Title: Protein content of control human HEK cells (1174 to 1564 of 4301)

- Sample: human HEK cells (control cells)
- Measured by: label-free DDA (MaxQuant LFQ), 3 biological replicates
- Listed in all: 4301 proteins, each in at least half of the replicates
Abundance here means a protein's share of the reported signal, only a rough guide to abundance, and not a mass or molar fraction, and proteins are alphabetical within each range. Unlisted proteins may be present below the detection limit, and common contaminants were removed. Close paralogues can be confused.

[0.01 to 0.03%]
- AAAS (Aladin)
- AAMP (Angio-associated migratory cell protein)
- AASDHPPT (L-aminoadipate-semialdehyde dehydrogenase-phosphopantetheinyl transferase)
- AASS (Alpha-aminoadipic semialdehyde synthase, mitochondrial)
- ABCF1 (ATP-binding cassette sub-family F member 1)
- ACOT13 (Acyl-coenzyme A thioesterase 13)
- ACOT2 (Acyl-coenzyme A thioesterase 2, mitochondrial)
- ACOT9 (Acyl-coenzyme A thioesterase 9, mitochondrial)
- ACSL3 (Fatty acid CoA ligase Acsl3)
- ADD1 (Alpha-adducin)
- ADI1 (Acireductone dioxygenase)
- AGFG1 (Arf-GAP domain and FG repeat-containing protein 1)
- AGL (Glycogen debranching enzyme)
- AHCYL1 (S-adenosylhomocysteine hydrolase-like protein 1)
- AHNAK (Neuroblast differentiation-associated protein AHNAK)
- AIMP2 (Aminoacyl tRNA synthase complex-interacting multifunctional protein 2)
- ALCAM (CD166 antigen)
- ALDH1A2 (Retinal dehydrogenase 2)
- ALDH6A1 (Methylmalonate-semialdehyde/malonate-semialdehyde dehydrogenase [acylating], mitochondrial)
- ALDOC (Fructose-bisphosphate aldolase C)
- ANXA4 (Annexin A4)
- AP1B1 (AP-1 complex subunit beta-1)
- ARL1 (ADP-ribosylation factor-like protein 1)
- ARL3 (ADP-ribosylation factor-like protein 3)
- ASNS (Asparagine synthetase [glutamine-hydrolyzing])
- ATP2B4 (Plasma membrane calcium-transporting ATPase 4)
- ATP6V1H (V-type proton ATPase subunit H)
- BAG2 (BAG family molecular chaperone regulator 2)
- BCAS2 (Pre-mRNA-splicing factor SPF27)
- BCKDHA (2-oxoisovalerate dehydrogenase subunit alpha, mitochondrial)
- BCLAF1 (Bcl-2-associated transcription factor 1)
- BUB1B (Mitotic checkpoint serine/threonine-protein kinase BUB1 beta)
- BYSL (Bystin)
- BZW2 (eIF5-mimic protein 1)
- CARHSP1 (Calcium-regulated heat-stable protein 1)
- CAT (Catalase)
- CBX5 (Chromobox protein homolog 5)
- CCAR1 (Cell division cycle and apoptosis regulator protein 1)
- CCDC124 (Coiled-coil domain-containing protein 124)
- CCDC88A (Girdin)
- CD276 (CD276 antigen)
- CD44 (CD44 antigen)
- CD9 (CD9 antigen)
- CDK2 (Cyclin-dependent kinase 2)
- CELF1 (CUGBP Elav-like family member 1)
- CEPT1 (Choline/ethanolaminephosphotransferase 1)
- CERS2 (Ceramide synthase 2)
- CHD4 (Chromodomain-helicase-DNA-binding protein 4)
- CHERP (Calcium homeostasis endoplasmic reticulum protein)
- CIRBP (Cold-inducible RNA-binding protein)
- CKAP5 (Cytoskeleton-associated protein 5)
- CKS2 (Cyclin-dependent kinases regulatory subunit 2)
- CLGN (Calmegin)
- CLPP (ATP-dependent Clp protease proteolytic subunit, mitochondrial)
- CLPX (ATP-dependent clpX-like chaperone, mitochondrial)
- CLTA (Clathrin light chain A)
- CLTB (Clathrin light chain B)
- CMBL (Carboxymethylenebutenolidase homolog)
- CNN3 (Calponin-3)
- COA4 (Cytochrome c oxidase assembly factor 4 homolog, mitochondrial)
- COLGALT1 (Procollagen galactosyltransferase 1)
- COPB2 (Coatomer subunit beta')
- COPS4 (COP9 signalosome complex subunit 4)
- COPS5 (COP9 signalosome complex subunit 5)
- COPS6 (COP9 signalosome complex subunit 6)
- CORO1C (Coronin-1C)
- COTL1 (Coactosin-like protein)
- CPVL (Probable serine carboxypeptidase CPVL)
- CREG1 (Protein CREG1)
- CROCC (Rootletin)
- CSDE1 (Cold shock domain-containing protein E1)
- CSK (Tyrosine-protein kinase CSK)
- CSTF3 (Cleavage stimulation factor subunit 3)
- CTBP1 (C-terminal-binding protein 1)
- CTBP2 (C-terminal-binding protein 2)
- CTTN (Src substrate cortactin)
- CUL4A (Cullin-4A)
- CUTA (Protein CutA)
- CXADR (Coxsackievirus and adenovirus receptor)
- CYB5A (Cytochrome b5)
- CYB5B (Cytochrome b5 type B)
- DAD1 (Dolichyl-diphosphooligosaccharide--protein glycosyltransferase subunit DAD1)
- DAP3 (Small ribosomal subunit protein mS29)
- DCXR (L-xylulose reductase)
- DDX18 (ATP-dependent RNA helicase DDX18)
- DDX19A (ATP-dependent RNA helicase DDX19A)
- DDX20 (Probable ATP-dependent RNA helicase DDX20)
- DDX56 (Probable ATP-dependent RNA helicase DDX56)
- DDX6 (Probable ATP-dependent RNA helicase DDX6)
- DENR (Density-regulated protein)
- DERL1 (Derlin-1)
- DHRS7 (Dehydrogenase/reductase SDR family member 7)
- DHX16 (Pre-mRNA-splicing factor ATP-dependent RNA helicase DHX16)
- DNAJA2 (DnaJ homolog subfamily A member 2)
- DNAJB1 (DnaJ homolog subfamily B member 1)
- DNAJB11 (DnaJ homolog subfamily B member 11)
- DNAJC17 (DnaJ homolog subfamily C member 17)
- DNAJC7 (DnaJ homolog subfamily C member 7)
- DNM1L (Dynamin-1-like protein)
- DNMT1 (DNA (cytosine-5)-methyltransferase 1)
- DPH2 (2-(3-amino-3-carboxypropyl)histidine synthase subunit 2)
- DPM1 (Dolichol-phosphate mannosyltransferase subunit 1)
- DPM3 (Dolichol-phosphate mannosyltransferase subunit 3)
- DPYSL5 (Dihydropyrimidinase-related protein 5)
- DYNC1I2 (Cytoplasmic dynein 1 intermediate chain 2)
- DYNC1LI1 (Cytoplasmic dynein 1 light intermediate chain 1)
- DYNLRB1/DYNLRB2 (Dynein light chain roadblock-type 1)
- DYNLT1 (Dynein light chain Tctex-type 1)
- EBNA1BP2 (Probable rRNA-processing protein EBP2)
- ECPAS (Proteasome adapter and scaffold protein ECM29)
- EDC4 (Enhancer of mRNA-decapping protein 4)
- EIF1B (Eukaryotic translation initiation factor 1b)
- EIF2B1 (Translation initiation factor eIF2B subunit alpha)
- EIF4E2 (Eukaryotic translation initiation factor 4E type 2)
- EMD (Emerin)
- ENPEP (Glutamyl aminopeptidase)
- EPB41L2 (Band 4.1-like protein 2)
- FAH (Fumarylacetoacetase)
- FAM98B (Protein FAM98B)
- FARSB (Phenylalanine--tRNA ligase beta subunit)
- FDXR (NADPH:adrenodoxin oxidoreductase, mitochondrial)
- FIP1L1 (Pre-mRNA 3'-end-processing factor FIP1)
- FKBP8 (Peptidyl-prolyl cis-trans isomerase FKBP8)
- G6PD (Glucose-6-phosphate 1-dehydrogenase)
- GCSH (Glycine cleavage system H protein, mitochondrial)
- GDI1 (Rab GDP dissociation inhibitor alpha)
- GET3 (ATPase GET3)
- GLRX5 (Glutaredoxin-related protein 5, mitochondrial)
- GLS (Glutaminase kidney isoform, mitochondrial)
- GNL2 (Nucleolar GTP-binding protein 2)
- GOLPH3 (Golgi phosphoprotein 3)
- GRB2 (Growth factor receptor-bound protein 2)
- GSS (Glutathione synthetase)
- GSTK1 (Glutathione S-transferase kappa 1)
- GTF3C2 (General transcription factor 3C polypeptide 2)
- GTF3C4 (General transcription factor 3C polypeptide 4)
- GUK1 (Guanylate kinase)
- GYS1 (Glycogen [starch] synthase, muscle)
- HACL1 (2-hydroxyacyl-CoA lyase 1)
- HDAC2 (Histone deacetylase 2)
- HEBP1 (Heme-binding protein 1)
- HIBCH (3-hydroxyisobutyryl-CoA hydrolase, mitochondrial)
- HK2 (Hexokinase-2)
- HLA-A (HLA class I histocompatibility antigen, A alpha chain)
- HMBS (Porphobilinogen deaminase)
- HNRNPH3 (Heterogeneous nuclear ribonucleoprotein H3)
- HP1BP3 (Heterochromatin protein 1-binding protein 3)
- HRAS (GTPase HRas)
- HSPBP1 (Hsp70-binding protein 1)
- HTATSF1 (17S U2 SnRNP complex component HTATSF1)
- IGF2R (Cation-independent mannose-6-phosphate receptor)
- IKBIP (Inhibitor of nuclear factor kappa-B kinase-interacting protein)
- ILVBL (2-hydroxyacyl-CoA lyase 2)
- IPO4 (Importin-4)
- IPO9 (Importin-9)
- IRF2BP2 (Interferon regulatory factor 2-binding protein 2)
- ISOC2 (Isochorismatase domain-containing protein 2)
- ITGB1 (Integrin beta-1)
- ITPA (Inosine triphosphate pyrophosphatase)
- JPT2 (Jupiter microtubule associated homolog 2)
- KGD4 (Alpha-ketoglutarate dehydrogenase component 4)
- KIF5B (Kinesin-1 heavy chain)
- KTN1 (Kinectin)
- L2HGDH (L-2-hydroxyglutarate dehydrogenase, mitochondrial)
- LARP1 (La-related protein 1)
- LIN7C (Protein lin-7 homolog C)
- LLPH (Protein LLP homolog)
- LRRC47 (Leucine-rich repeat-containing protein 47)
- LSM3 (U6 snRNA-associated Sm-like protein LSm3)
- LSM6 (U6 snRNA-associated Sm-like protein LSm6)
- LUC7L3 (Luc7-like protein 3)
- LYAR (Cell growth-regulating nucleolar protein)
- MAP7D1 (MAP7 domain-containing protein 1)
- MAPK1 (Mitogen-activated protein kinase 1)
- MAZ (Myc-associated zinc finger protein)
- MBD3 (Methyl-CpG-binding domain protein 3)
- MBNL1 (Muscleblind-like protein 1)
- MFAP1 (Microfibrillar-associated protein 1)
- MLEC (Malectin)
- MMS19 (MMS19 nucleotide excision repair protein homolog)
- MPC1 (Mitochondrial pyruvate carrier 1)
- MPC2 (Mitochondrial pyruvate carrier 2)
- MPST (3-mercaptopyruvate sulfurtransferase)
- MRPL10 (Large ribosomal subunit protein uL10m)
- MRPL15 (Large ribosomal subunit protein uL15m)
- MRPL16 (Large ribosomal subunit protein uL16m)
- MRPL32 (Large ribosomal subunit protein bL32m)
- MRPL40 (Large ribosomal subunit protein mL40)
- MRPL45 (Large ribosomal subunit protein mL45)
- MRPL46 (Large ribosomal subunit protein mL46)
- MRPL50 (Large ribosomal subunit protein mL50)
- MRPS12 (Small ribosomal subunit protein uS12m)
- MRPS17 (Small ribosomal subunit protein uS17m)
- MRPS18B (Small ribosomal subunit protein mS40)
- MRPS2 (Small ribosomal subunit protein uS2m)
- MRPS23 (Small ribosomal subunit protein mS23)
- MRPS27 (Small ribosomal subunit protein mS27)
- MRPS30 (Large ribosomal subunit protein mL65)
- MRPS35 (Small ribosomal subunit protein mS35)
- MRPS5 (Small ribosomal subunit protein uS5m)
- MSH6 (DNA mismatch repair protein Msh6)
- MT-CO1 (Cytochrome c oxidase subunit 1)
- MTARC1 (Mitochondrial amidoxime-reducing component 1)
- MTDH (Protein LYRIC)
- MTHFD2 (Bifunctional methylenetetrahydrofolate dehydrogenase/cyclohydrolase, mitochondrial)
- MTX1 (Metaxin-1)
- MYCBP (c-Myc-binding protein)
- MYG1 (MYG1 exonuclease)
- NAA15 (N-alpha-acetyltransferase 15, NatA auxiliary subunit)
- NAA50 (N-alpha-acetyltransferase 50)
- NAPA (Alpha-soluble NSF attachment protein)
- NARS2 (Asparaginyl-tRNA synthetase)
- NAT10 (RNA cytidine acetyltransferase)
- NCAPD2 (Condensin complex subunit 1)
- NCBP1 (Nuclear cap-binding protein subunit 1)
- NDUFA10 (NADH dehydrogenase [ubiquinone] 1 alpha subcomplex subunit 10, mitochondrial)
- NDUFA7 (NADH dehydrogenase [ubiquinone] 1 alpha subcomplex subunit 7)
- NDUFAF2 (NADH dehydrogenase [ubiquinone] 1 alpha subcomplex assembly factor 2)
- NDUFS5 (NADH dehydrogenase [ubiquinone] iron-sulfur protein 5)
- NDUFS6 (NADH dehydrogenase [ubiquinone] iron-sulfur protein 6, mitochondrial)
- NDUFS7 (NADH dehydrogenase [ubiquinone] iron-sulfur protein 7, mitochondrial)
- NELFB (Negative elongation factor B)
- NGDN (Neuroguidin)
- NHERF1 (Na(+)/H(+) exchange regulatory cofactor NHE-RF1)
- NMT1 (Glycylpeptide N-tetradecanoyltransferase 1)
- NOC2L (Nucleolar complex protein 2 homolog)
- NOP2 (28S rRNA (cytosine(4447)-C(5))-methyltransferase)
- NPTN (Neuroplastin)
- NRDC (Nardilysin)
- NUCB2 (Nucleobindin-2)
- NUDT11/NUDT10 (Diphosphoinositol polyphosphate phosphohydrolase 3-beta)
- NUDT19 (Acyl-coenzyme A diphosphatase NUDT19)
- NUP210 (Nuclear pore membrane glycoprotein 210)
- NUP214 (Nuclear pore complex protein Nup214)
- NUP43 (Nucleoporin Nup43)
- NUP54 (Nucleoporin p54)
- NUP62 (Nuclear pore glycoprotein p62)
- NUP93 (Nuclear pore complex protein Nup93)
- OGDH (2-oxoglutarate dehydrogenase complex component E1)
- PAIP1 (Polyadenylate-binding protein-interacting protein 1)
- PAK2 (Serine/threonine-protein kinase PAK 2)
- PAM16 (Mitochondrial import inner membrane translocase subunit TIM16)
- PBDC1 (Protein PBDC1)
- PC (Pyruvate carboxylase, mitochondrial)
- PDAP1 (28 kDa heat- and acid-stable phosphoprotein)
- PDCD4 (Programmed cell death protein 4)
- PDE4DIP (Myomegalin)
- PELP1 (Proline-, glutamic acid- and leucine-rich protein 1)
- PES1 (Pescadillo homolog)
- PGLS (6-phosphogluconolactonase)
- PHC2 (Polyhomeotic-like protein 2)
- PHF5A (PHD finger-like domain-containing protein 5A)
- PLIN3 (Perilipin-3)
- PM20D2 (Xaa-Arg dipeptidase)
- POLDIP3 (Polymerase delta-interacting protein 3)
- POLR2E (DNA-directed RNA polymerases I, II, and III subunit RPABC1)
- POLR2G (DNA-directed RNA polymerase II subunit RPB7)
- POLR2L (DNA-directed RNA polymerases I, II, and III subunit RPABC5)
- PON2 (Serum paraoxonase/arylesterase 2)
- PPAN (Suppressor of SWI4 1 homolog)
- PPIE (Peptidyl-prolyl cis-trans isomerase E)
- PPIL1 (Peptidyl-prolyl cis-trans isomerase-like 1)
- PPP2R5D (Serine/threonine-protein phosphatase 2A 56 kDa regulatory subunit delta isoform)
- PREP (Prolyl endopeptidase)
- PRMT3 (Protein arginine N-methyltransferase 3)
- PRPF40A (Pre-mRNA-processing factor 40 homolog A)
- PSIP1 (PC4 and SFRS1-interacting protein)
- PSMD9 (26S proteasome non-ATPase regulatory subunit 9)
- PSME1 (Proteasome activator complex subunit 1)
- PTGES2 (Prostaglandin E synthase 2)
- PTGR1 (Prostaglandin reductase 1)
- PTP4A2 (Protein tyrosine phosphatase type IVA 2)
- QKI (KH domain-containing RNA-binding protein QKI)
- RAB21 (Ras-related protein Rab-21)
- RAB35 (Ras-related protein Rab-35)
- RAB8A (Ras-related protein Rab-8A)
- RABL6 (Rab-like protein 6)
- RAE1 (mRNA export factor RAE1)
- RANBP2 (E3 SUMO-protein ligase RanBP2)
- RANBP3 (Ran-binding protein 3)
- RBBP5 (Retinoblastoma-binding protein 5)
- RBM12 (RNA-binding protein 12)
- RBM25 (RNA-binding protein 25)
- RBM4 (RNA-binding protein 4)
- RFC2 (Replication factor C subunit 2)
- RFC4 (Replication factor C subunit 4)
- RFC5 (Replication factor C subunit 5)
- RIDA (2-iminobutanoate/2-iminopropanoate deaminase)
- RMDN1 (Regulator of microtubule dynamics protein 1)
- RMDN3 (Regulator of microtubule dynamics protein 3)
- RNASEH2A (Ribonuclease H2 subunit A)
- RRM1 (Ribonucleoside-diphosphate reductase large subunit)
- S100A13 (Protein S100-A13)
- SACM1L (Phosphatidylinositol-3-phosphatase SAC1)
- SAFB (Scaffold attachment factor B1)
- SAMM50 (Sorting and assembly machinery component 50 homolog)
- SAR1B (Small COPII coat GTPase SAR1B)
- SART3 (Spliceosome associated factor 3, U4/U6 recycling protein)
- SBDS (Ribosome maturation protein SBDS)
- SCAMP2 (Secretory carrier-associated membrane protein 2)
- SCFD1 (Sec1 family domain-containing protein 1)
- SCPEP1 (Retinoid-inducible serine carboxypeptidase)
- SDHAF2 (Succinate dehydrogenase assembly factor 2, mitochondrial)
- SEC13 (Protein SEC13 homolog)
- SEC31A (Protein transport protein Sec31A)
- SEC61B (Protein transport protein Sec61 subunit beta)
- SEC61G (Protein transport protein Sec61 subunit gamma)
- SEPTIN9 (Septin-9)
- SH3BGRL (Adapter SH3BGRL)
- SH3GLB2 (Endophilin-B2)
- SIGMAR1 (Sigma non-opioid intracellular receptor 1)
- SKIC8 (Superkiller complex protein 8)
- SLC25A1 (Tricarboxylate transport protein, mitochondrial)
- SLC25A10 (Mitochondrial dicarboxylate carrier)
- SMAP (Small acidic protein)
- SMARCC1 (SWI/SNF complex subunit SMARCC1)
- SMC1A (Structural maintenance of chromosomes protein 1A)
- SMC3 (Structural maintenance of chromosomes protein 3)
- SMC4 (Structural maintenance of chromosomes protein 4)
- SMS (Spermine synthase)
- SMU1 (WD40 repeat-containing protein SMU1)
- SNCA (Alpha-synuclein)
- SNX1 (Sorting nexin-1)
- SNX2 (Sorting nexin-2)
- SOAT1 (Sterol O-acyltransferase 1)
- SPCS3 (Signal peptidase complex subunit 3)
- SPTLC1 (Serine palmitoyltransferase 1)
- SQLE (Squalene monooxygenase)
- SRP72 (Signal recognition particle subunit SRP72)
- SRPRB (Signal recognition particle receptor subunit beta)
- SRSF10 (Serine/arginine-rich splicing factor 10)
- SRSF11 (Serine/arginine-rich splicing factor 11)
- SRSF4 (Serine/arginine-rich splicing factor 4)
- STK26 (Serine/threonine-protein kinase 26)
- SUMF2 (Inactive C-alpha-formylglycine-generating enzyme 2)
- SUPT5H (Transcription elongation factor SPT5)
- SUPT6H (Transcription elongation factor SPT6)
- SYAP1 (Synapse-associated protein 1)
- SYPL1 (Synaptophysin-like protein 1)
- TARS2 (Threonine--tRNA ligase, mitochondrial)
- TBCB (Tubulin-folding cofactor B)
- TBCE (Tubulin-specific chaperone E)
- TBL2 (Transducin beta-like protein 2)
- THOC2 (THO complex subunit 2)
- THOC3 (THO complex subunit 3)
- TIAL1 (Nucleolysin TIAR)
- TIMM8B (Mitochondrial import inner membrane translocase subunit Tim8 B)
- TM9SF2 (Transmembrane 9 superfamily member 2)
- TMED7 (Transmembrane emp24 domain-containing protein 7)
- TMEM177 (Transmembrane protein 177)
- TMEM205 (Transmembrane protein 205)
- TMEM43 (Transmembrane protein 43)
- TMSB15A/TMSB15B/TMSB15C (Thymosin beta-15A)
- TMT1A (Thiol S-methyltransferase TMT1A)
- TOMM20 (Mitochondrial import receptor subunit TOM20 homolog)
- TOMM6 (Mitochondrial import receptor subunit TOM6 homolog)
- TOMM7 (Mitochondrial import receptor subunit TOM7 homolog)
- TOP1 (DNA topoisomerase 1)
- TOR1AIP2 (Torsin-1A-interacting protein 2)
- TPD52 (Tumor protein D52)
- TPP1 (Tripeptidyl-peptidase 1)
- TRAPPC3 (Trafficking protein particle complex subunit 3)
- TRIP6 (Thyroid receptor-interacting protein 6)
- TRMT1 (tRNA (guanine(26)-N(2))-dimethyltransferase)
- TRMT10C (tRNA methyltransferase 10 homolog C)
- TRMT112 (Multifunctional methyltransferase subunit TRM112-like protein)
- TSR1 (Pre-rRNA-processing protein TSR1 homolog)
- TST (Thiosulfate sulfurtransferase)
- TTC1 (Tetratricopeptide repeat protein 1)
- TUBG1/TUBG2 (Tubulin gamma-1 chain)
- U2SURP (U2 snRNP-associated SURP motif-containing protein)
- UBA5 (Ubiquitin-like modifier-activating enzyme 5)
- UBAP2L (Ubiquitin-associated protein 2-like)
- UBE2E2 (Ubiquitin-conjugating enzyme E2 E2)
- UCHL5 (Ubiquitin carboxyl-terminal hydrolase isozyme L5)
- UFM1 (Ubiquitin-fold modifier 1)
- UGDH (UDP-glucose 6-dehydrogenase)
- UGGT1 (UDP-glucose:glycoprotein glucosyltransferase 1)
- UPF1 (Regulator of nonsense transcripts 1)
- UQCRQ (Cytochrome b-c1 complex subunit 8)
- USP39 (Ubiquitin carboxyl-terminal hydrolase 39)
- USP5 (Ubiquitin carboxyl-terminal hydrolase 5)
- USP7 (Ubiquitin carboxyl-terminal hydrolase 7)
- VAMP3 (Vesicle-associated membrane protein 3)
- VBP1 (Prefoldin subunit 3)
- VCL (Vinculin)
- VKORC1L1 (Vitamin K epoxide reductase complex subunit 1-like protein 1)
- VTA1 (Vacuolar protein sorting-associated protein VTA1 homolog)
- WDR5 (WD repeat-containing protein 5)
- XRN2 (5'-3' exoribonuclease 2)
- ZC3H15 (Zinc finger CCCH domain-containing protein 15)